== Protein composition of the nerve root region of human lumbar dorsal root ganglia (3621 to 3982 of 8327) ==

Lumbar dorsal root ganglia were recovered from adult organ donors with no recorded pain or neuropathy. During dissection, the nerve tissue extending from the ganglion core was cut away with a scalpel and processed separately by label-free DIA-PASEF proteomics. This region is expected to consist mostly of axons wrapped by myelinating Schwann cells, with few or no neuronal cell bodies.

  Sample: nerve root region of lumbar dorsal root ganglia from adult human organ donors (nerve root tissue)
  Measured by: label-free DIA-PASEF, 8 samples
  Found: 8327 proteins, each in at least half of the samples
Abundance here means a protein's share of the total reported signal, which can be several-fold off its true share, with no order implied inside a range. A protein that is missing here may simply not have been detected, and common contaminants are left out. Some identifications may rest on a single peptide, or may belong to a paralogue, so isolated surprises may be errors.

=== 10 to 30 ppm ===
  AARSD1, Alanyl-tRNA editing protein Aarsd1
  ABCB7, Iron-sulfur clusters transporter ABCB7, mitochondrial
  ABCF3, ATP-binding cassette sub-family F member 3
  ABI3, ABI gene family member 3
  ACADL, Long-chain specific acyl-CoA dehydrogenase, mitochondrial
  ACAP2, Arf-GAP with coiled-coil, ANK repeat and PH domain-containing protein 2
  ACSS1, Acetyl-coenzyme A synthetase 2-like, mitochondrial
  ADAP1, Arf-GAP with dual PH domain-containing protein 1
  ADCY3, Adenylate cyclase type 3
  AK5, Adenylate kinase isoenzyme 5
  ALDH1B1, Aldehyde dehydrogenase X, mitochondrial
  ALDH1L1, Cytosolic 10-formyltetrahydrofolate dehydrogenase
  ALG5, Dolichyl-phosphate beta-glucosyltransferase
  ALG9, Alpha-1,2-mannosyltransferase ALG9
  AMPD1, AMP deaminase 1
  APIP, Methylthioribulose-1-phosphate dehydratase
  APLP2, Amyloid beta precursor like protein 2
  AQR, RNA helicase aquarius
  ARL2BP, ADP-ribosylation factor-like protein 2-binding protein
  ARMT1, Damage-control phosphatase ARMT1
  ARRB1, Beta-arrestin-1
  ATP1B2, Sodium/potassium-transporting ATPase subunit beta-2
  ATP2B2, Plasma membrane calcium-transporting ATPase 2
  ATRN, Attractin
  AUP1, Lipid droplet-regulating VLDL assembly factor AUP1
  BABAM2, BRISC and BRCA1-A complex member 2
  BAG5, BAG family molecular chaperone regulator 5
  BCKDK, Branched-chain alpha-ketoacid dehydrogenase kinase
  BPNT2, Golgi-resident adenosine 3',5'-bisphosphate 3'-phosphatase
  C19orf53, Leydig cell tumor 10 kDa protein homolog
  C1RL, Complement C1r subcomponent-like protein
  CALB2, Calretinin
  CARM1, Histone-arginine methyltransferase CARM1
  CARS2, Probable cysteine--tRNA ligase, mitochondrial
  CCDC90B, Coiled-coil domain-containing protein 90B, mitochondrial
  CD276, CD276 antigen
  CD2BP2, CD2 antigen cytoplasmic tail-binding protein 2
  CD99L2, CD99 antigen-like protein 2
  CDH2, Cadherin-2
  CDK11B, Cyclin-dependent kinase 11B
  CEP170, Centrosomal protein of 170 kDa
  CEP290, Centrosomal protein of 290 kDa
  CERS1, Ceramide synthase 1
  CETN2, Centrin-2
  CFDP1, Craniofacial development protein 1
  CFHR3, Complement factor H-related protein 3
  CHAMP1, Chromosome alignment-maintaining phosphoprotein 1
  CHID1, Chitinase domain-containing protein 1
  CHKB, Choline/ethanolamine kinase
  CISD1, CDGSH iron-sulfur domain-containing protein 1
  CLPB, Mitochondrial disaggregase
  CLSTN1, Calsyntenin-1
  CLYBL, Citramalyl-CoA lyase, mitochondrial
  CMTM3, CKLF-like MARVEL transmembrane domain-containing protein 3
  CNOT3, CCR4-NOT transcription complex subunit 3
  CNTN2, Contactin-2
  COMMD1, COMM domain-containing protein 1
  COMMD4, COMM domain-containing protein 4
  COQ5, 2-methoxy-6-polyprenyl-1,4-benzoquinol methylase, mitochondrial
  CPSF4, Cleavage and polyadenylation specificity factor subunit 4
  CREB1, Cyclic AMP-responsive element-binding protein 1
  CRTAC1, Cartilage acidic protein 1
  CSAD, Cysteine sulfinic acid decarboxylase
  CSF1R, Macrophage colony-stimulating factor 1 receptor
  CSNK1D, Casein kinase I isoform delta
  CSTF3, Cleavage stimulation factor subunit 3
  CTBP2, C-terminal-binding protein 2
  CTSA, Lysosomal protective protein
  CUL4A, Cullin-4A
  CUL4B, Cullin-4B
  CUTC, Copper homeostasis protein cutC homolog
  CYP20A1, Cytochrome P450 20A1
  CYP2U1, Cytochrome P450 2U1
  CYP2W1, Cytochrome P450 2W1
  CYP4X1, Cytochrome P450 4X1
  CYTH2, Cytohesin-2
  DAB2IP, Disabled homolog 2-interacting protein
  DCUN1D3, DCN1-like protein 3
  DHRS7B, Dehydrogenase/reductase SDR family member 7B
  DIP2C, Disco-interacting protein 2 homolog C
  DISP1, Protein dispatched homolog 1
  DNPH1, 5-hydroxymethyl-dUMP N-hydrolase
  ECE1, Endothelin-converting enzyme 1
  EDIL3, EGF-like repeat and discoidin I-like domain-containing protein 3
  EFL1, Elongation factor-like GTPase 1
  EIF4E2, Eukaryotic translation initiation factor 4E type 2
  ELP3, Elongator complex protein 3
  ELP5, Elongator complex protein 5
  EMC2, ER membrane protein complex subunit 2
  EMC4, ER membrane protein complex subunit 4
  ENO3, Beta-enolase
  EPB42, Protein 4.2
  ERBB3, Receptor tyrosine-protein kinase erbB-3
  ERBIN, Erbin
  ERGIC3, Endoplasmic reticulum-Golgi intermediate compartment protein 3
  EXOSC6, Exosome complex component MTR3
  F11R, Junctional adhesion molecule A
  FAM114A2, Protein FAM114A2
  FBP2, Fructose-1,6-bisphosphatase isozyme 2
  FBXO22, F-box only protein 22
  FCGR2B, Low affinity immunoglobulin gamma Fc region receptor II-b
  FHIT, Bis(5'-adenosyl)-triphosphatase
  FKBP11, Peptidyl-prolyl cis-trans isomerase FKBP11
  FKBP7, Peptidyl-prolyl cis-trans isomerase FKBP7
  FLRT2, Leucine-rich repeat transmembrane protein FLRT2
  FMNL1, Formin-like protein 1
  FMO1, Flavin-containing monooxygenase 1
  FRYL, Protein furry homolog-like
  FSD1, Fibronectin type III and SPRY domain-containing protein 1
  FTSJ3, pre-rRNA 2'-O-ribose RNA methyltransferase FTSJ3
  FUCA2, Plasma alpha-L-fucosidase
  FYCO1, FYVE and coiled-coil domain-containing protein 1
  GALK2, N-acetylgalactosamine kinase
  GAS2L3, GAS2-like protein 3
  GATB, Glutamyl-tRNA(Gln) amidotransferase subunit B, mitochondrial
  GCSH, Glycine cleavage system H protein, mitochondrial
  GGA1, ADP-ribosylation factor-binding protein GGA1
  GGCX, Vitamin K-dependent gamma-carboxylase
  GHDC, GH3 domain-containing protein
  GNA12, Guanine nucleotide-binding protein subunit alpha-12
  GNPTG, N-acetylglucosamine-1-phosphotransferase subunit gamma
  GOLGA5, Golgin subfamily A member 5
  GOLGB1, Golgin subfamily B member 1
  GOPC, Golgi-associated PDZ and coiled-coil motif-containing protein
  GSDME, Gasdermin-E
  GSTM5, Glutathione S-transferase Mu 5
  GTF2F2, General transcription factor IIF subunit 2
  GTPBP1, GTP-binding protein 1
  GTPBP4, GTP-binding protein 4
  HACD2, Very-long-chain (3R)-3-hydroxyacyl-CoA dehydratase 2
  HARS2, Histidine--tRNA ligase, mitochondrial
  HECTD1, E3 ubiquitin-protein ligase HECTD1
  HIRIP3, HIRA-interacting protein 3
  HMGN5, High mobility group nucleosome-binding domain-containing protein 5
  HSPA14, Heat shock 70 kDa protein 14
  HTT, Huntingtin
  ICAM1, Intercellular adhesion molecule 1
  IFT122, Intraflagellar transport protein 122 homolog
  IFT27, Intraflagellar transport protein 27 homolog
  IGFBP3, Insulin-like growth factor-binding protein 3
  IGHV1-2, Immunoglobulin heavy variable 1-2
  IGHV3-72, Immunoglobulin heavy variable 3-72
  IGKV6D-21, Immunoglobulin kappa variable 6D-21
  IGLV5-39, Immunoglobulin lambda variable 5-39
  IGSF22, Immunoglobulin superfamily member 22
  IK, Protein Red
  IKBIP, Inhibitor of nuclear factor kappa-B kinase-interacting protein
  IL17B, Interleukin-17B
  IL6ST, Interleukin-6 receptor subunit beta
  IQSEC3, IQ motif and SEC7 domain-containing protein 3
  ITM2B, Integral membrane protein 2B
  KCMF1, E3 ubiquitin-protein ligase KCMF1
  KIDINS220, Kinase D-interacting substrate of 220 kDa
  KIF13A, Kinesin-like protein KIF13A
  KIRREL1, Kin of IRRE-like protein 1
  KXD1, KxDL motif-containing protein 1
  LACTB, Serine beta-lactamase-like protein LACTB, mitochondrial
  LAMTOR5, Ragulator complex protein LAMTOR5
  LGALSL, Galectin-related protein
  LIMD1, LIM domain-containing protein 1
  LMBRD1, Lysosomal cobalamin transport escort protein LMBD1
  LSM1, U6 snRNA-associated Sm-like protein LSm1
  MAGI2, Membrane-associated guanylate kinase, WW and PDZ domain-containing protein 2
  MAN2A1, Alpha-mannosidase 2
  MAP7, Ensconsin
  MAPK14, Mitogen-activated protein kinase 14
  MARCHF5, E3 ubiquitin-protein ligase MARCHF5
  MBNL1, Muscleblind-like protein 1
  MCM3, DNA replication licensing factor MCM3
  ME3, NADP-dependent malic enzyme, mitochondrial
  MIA, Melanoma-derived growth regulatory protein
  MICALL2, MICAL-like protein 2
  MINDY2, Ubiquitin carboxyl-terminal hydrolase MINDY-2
  MIOS, GATOR2 complex protein MIOS
  MOB2, MOB kinase activator 2
  MOCS2
  MPDZ, Multiple PDZ domain protein
  MRI1, Methylthioribose-1-phosphate isomerase
  MRPL13, Large ribosomal subunit protein uL13m
  MRPL16, Large ribosomal subunit protein uL16m
  MRPL23, Large ribosomal subunit protein uL23m
  MRPS23, Small ribosomal subunit protein mS23
  MRPS25, Small ribosomal subunit protein mS25
  MRPS27, Small ribosomal subunit protein mS27
  MRPS28, Small ribosomal subunit protein bS1m
  MRTO4, mRNA turnover protein 4 homolog
  MSR1, Macrophage scavenger receptor types I and II
  MTREX, Exosome RNA helicase MTR4
  MYH6, Myosin-6
  MYL6B, Myosin light chain 6B
  MYLPF
  MYO1F, Unconventional myosin-If
  NBAS, NBAS subunit of NRZ tethering complex
  NCBP1, Nuclear cap-binding protein subunit 1
  NCBP2, Nuclear cap-binding protein subunit 2
  NDUFS6, NADH dehydrogenase [ubiquinone] iron-sulfur protein 6, mitochondrial
  NECTIN1, Nectin-1
  NEDD8, Ubiquitin-like protein NEDD8
  NF1, Neurofibromin
  NF2, Merlin
  NFATC1, Nuclear factor of activated T-cells, cytoplasmic 1
  NFIB, Nuclear factor 1 B-type
  NOL3, Nucleolar protein 3
  NOTCH2, Neurogenic locus notch homolog protein 2
  NR2F2, COUP transcription factor 2
  NTAN1, Protein N-terminal asparagine amidohydrolase
  NUDT12, NAD-capped RNA hydrolase NUDT12
  NUDT14, Uridine diphosphate glucose pyrophosphatase NUDT14
  NUP107, Nuclear pore complex protein Nup107
  NUP160, Nuclear pore complex protein Nup160
  NUP214, Nuclear pore complex protein Nup214
  NUP43, Nucleoporin Nup43
  NXF1, Nuclear RNA export factor 1
  OAF, Out at first protein homolog
  OBSCN, Obscurin
  OCLN, Occludin
  OGT, UDP-N-acetylglucosamine--peptide N-acetylglucosaminyltransferase 110 kDa subunit
  OPLAH, 5-oxoprolinase
  OS9, Protein OS-9
  OXA1L, Mitochondrial inner membrane protein OXA1L
  PARP4, Protein mono-ADP-ribosyltransferase PARP4
  PAWR, PRKC apoptosis WT1 regulator protein
  PDXDC1, Pyridoxal-dependent decarboxylase domain-containing protein 1
  PES1, Pescadillo homolog
  PHC2, Polyhomeotic-like protein 2
  PHPT1, 14 kDa phosphohistidine phosphatase
  PIGK, GPI-anchor transamidase
  PIGT, GPI-anchor transamidase component PIGT
  PIGU, GPI-anchor transamidase component PIGU
  PIK3C2A, Phosphatidylinositol 4-phosphate 3-kinase C2 domain-containing subunit alpha
  PIP4K2C, Phosphatidylinositol 5-phosphate 4-kinase type-2 gamma
  PLK1, Serine/threonine-protein kinase PLK1
  PLXND1, Plexin-D1
  PNPLA8, Calcium-independent phospholipase A2-gamma
  POLR1C, DNA-directed RNA polymerases I and III subunit RPAC1
  POLR2B, DNA-directed RNA polymerase II subunit RPB2
  POLR2C, DNA-directed RNA polymerase II subunit RPB3
  POMGNT2, Protein O-linked-mannose beta-1,4-N-acetylglucosaminyltransferase 2
  PPCS, Phosphopantothenate--cysteine ligase
  PPFIA1, Liprin-alpha-1
  PPIL3, Peptidyl-prolyl cis-trans isomerase-like 3
  PPP1R12B, Protein phosphatase 1 regulatory subunit 12B
  PPP2R2D, Serine/threonine-protein phosphatase 2A 55 kDa regulatory subunit B delta isoform
  PREPL, Prolyl endopeptidase-like
  PRPF31, U4/U6 small nuclear ribonucleoprotein Prp31
  PSMB10, Proteasome subunit beta type-10
  PTDSS2, Phosphatidylserine synthase 2
  PTPN1, Tyrosine-protein phosphatase non-receptor type 1
  PTPN13, Tyrosine-protein phosphatase non-receptor type 13
  PTPRJ, Receptor-type tyrosine-protein phosphatase eta
  PTPRZ1, Receptor-type tyrosine-protein phosphatase zeta
  PYROXD2, Pyridine nucleotide-disulfide oxidoreductase domain-containing protein 2
  RAB33A, Ras-related protein Rab-33A
  RAB6B, Ras-related protein Rab-6B
  RASA2, Ras GTPase-activating protein 2
  RBM10
  RBM22, Pre-mRNA-splicing factor RBM22
  RECK, Reversion-inducing cysteine-rich protein with Kazal motifs
  REEP2, Receptor expression-enhancing protein 2
  RELCH, RAB11-binding protein RELCH
  REPS1, RalBP1-associated Eps domain-containing protein 1
  RFC2, Replication factor C subunit 2
  RGS3, Regulator of G-protein signaling 3
  RILPL1, RILP-like protein 1
  RNF31, E3 ubiquitin-protein ligase RNF31
  RPS6KA2, Ribosomal protein S6 kinase alpha-2
  RRM2, Ribonucleoside-diphosphate reductase subunit M2
  RUFY2, RUN and FYVE domain-containing protein 2
  SARM1, NAD(+) hydrolase SARM1
  SART1, U4/U6.U5 tri-snRNP-associated protein 1
  SCD5, Stearoyl-CoA desaturase 5
  SCO1, Protein SCO1 homolog, mitochondrial
  SCYL1, N-terminal kinase-like protein
  SDHD, Succinate dehydrogenase [ubiquinone] cytochrome b small subunit, mitochondrial
  SEC24A, Protein transport protein Sec24A
  SEC24D, Protein transport protein Sec24D
  SETD2, Histone-lysine N-methyltransferase SETD2
  SGPL1, Sphingosine-1-phosphate lyase 1
  SH3BGRL2, SH3 domain-binding glutamic acid-rich-like protein 2
  SH3D19, SH3 domain-containing protein 19
  SHTN1, Shootin-1
  SLC12A4, Solute carrier family 12 member 4
  SLC12A7, Solute carrier family 12 member 7
  SLC30A1, Proton-coupled zinc antiporter SLC30A1
  SLC35A4
  SLC36A2, Proton-coupled amino acid transporter 2
  SLC37A4, Glucose-6-phosphate exchanger SLC37A4
  SLC7A5, Large neutral amino acids transporter small subunit 1
  SLMAP, Sarcolemmal membrane-associated protein
  SLTM, SAFB-like transcription modulator
  SMARCD1, SWI/SNF-related matrix-associated actin-dependent regulator of chromatin subfamily D member 1
  SNF8, Vacuolar-sorting protein SNF8
  SNRPB2, U2 small nuclear ribonucleoprotein B''
  SNRPD1, Small nuclear ribonucleoprotein Sm D1
  SNW1, SNW domain-containing protein 1
  SNX15, Sorting nexin-15
  SORL1, Sortilin-related receptor
  SPARCL1, SPARC-like protein 1
  SPATA13, Spermatogenesis-associated protein 13
  SPATA20, Spermatogenesis-associated protein 20
  SPATA5
  SRRM1, Serine/arginine repetitive matrix protein 1
  SRSF10, Serine/arginine-rich splicing factor 10
  SRSF11, Serine/arginine-rich splicing factor 11
  SSC5D, Soluble scavenger receptor cysteine-rich domain-containing protein SSC5D
  SSH3, Protein phosphatase Slingshot homolog 3
  STAMBP, STAM-binding protein
  STK3, Serine/threonine-protein kinase 3
  SULT4A1, Sulfotransferase 4A1
  SURF1, Surfeit locus protein 1
  SYNE2, Nesprin-2
  TAB1, TGF-beta-activated kinase 1 and MAP3K7-binding protein 1
  TAOK3, Serine/threonine-protein kinase TAO3
  TAPT1, Transmembrane anterior posterior transformation protein 1 homolog
  TBC1D5, TBC1 domain family member 5
  TBCE, Tubulin-specific chaperone E
  TBCEL, Tubulin-specific chaperone cofactor E-like protein
  TBL1XR1, F-box-like/WD repeat-containing protein TBL1XR1
  TBL3, Transducin beta-like protein 3
  TCERG1, Transcription elongation regulator 1
  TCOF1, Treacle protein
  THBS4, Thrombospondin-4
  THOC1, THO complex subunit 1
  TMEM214, Transmembrane protein 214
  TNRC18, Trinucleotide repeat-containing gene 18 protein
  TP53BP1, TP53-binding protein 1
  TP53I11, Tumor protein p53-inducible protein 11
  TPRG1L, Tumor protein p63-regulated gene 1-like protein
  TRAM1, Translocating chain-associated membrane protein 1
  TRIM23, E3 ubiquitin-protein ligase TRIM23
  TRIP6, Thyroid receptor-interacting protein 6
  TRIR, Telomerase RNA component interacting RNase
  TRMT10C, tRNA methyltransferase 10 homolog C
  TSPAN11, Tetraspanin-11
  TTC38, Tetratricopeptide repeat protein 38
  TTC7B, Tetratricopeptide repeat protein 7B
  TUBGCP2, Gamma-tubulin complex component 2
  TUBGCP4, Gamma-tubulin complex component 4
  TXNIP, Thioredoxin-interacting protein
  TXNL4A, Thioredoxin-like protein 4A
  UAP1, UDP-N-acetylhexosamine pyrophosphorylase
  UBASH3B, Ubiquitin-associated and SH3 domain-containing protein B
  UBE2H, Ubiquitin-conjugating enzyme E2 H
  UBE2L6, Ubiquitin/ISG15-conjugating enzyme E2 L6
  UGT8, 2-hydroxyacylsphingosine 1-beta-galactosyltransferase
  UQCC1, Ubiquinol-cytochrome c reductase complex assembly factor 1
  USP11, Ubiquitin carboxyl-terminal hydrolase 11
  USP15, Ubiquitin carboxyl-terminal hydrolase 15
  USP39, Ubiquitin carboxyl-terminal hydrolase 39
  VASN, Vasorin
  VCPIP1, Deubiquitinating protein VCPIP1
  VIPAS39, Spermatogenesis-defective protein 39 homolog
  VKORC1L1, Vitamin K epoxide reductase complex subunit 1-like protein 1
  VPS18, Vacuolar protein sorting-associated protein 18 homolog
  VPS51, Vacuolar protein sorting-associated protein 51 homolog
  VPS53, Vacuolar protein sorting-associated protein 53 homolog
  VTI1B, Vesicle transport through interaction with t-SNAREs homolog 1B
  WIPI1, WD repeat domain phosphoinositide-interacting protein 1
  XPO4, Exportin-4
  ZDHHC20, Palmitoyltransferase ZDHHC20
  ZFYVE21, Zinc finger FYVE domain-containing protein 21
  ZNF34, Zinc finger protein 34